## FNBP4 (Formin binding protein 4), Chlorocebus sabaeus

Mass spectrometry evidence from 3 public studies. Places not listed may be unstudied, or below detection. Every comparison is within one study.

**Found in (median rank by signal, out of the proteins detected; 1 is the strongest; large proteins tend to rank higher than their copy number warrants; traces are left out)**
• Vero E6 cells: no. 2000 of 5100 (2 studies, 1300 to 2800)
• Vero E6 cells (Chlorocebus sabaeus with Severe acute respiratory syndrome coronavirus 2): no. 2100 of 5200 (2 studies, 1500 to 2600)
• COS-7 cells: no. 4700 of 7900 (1 study)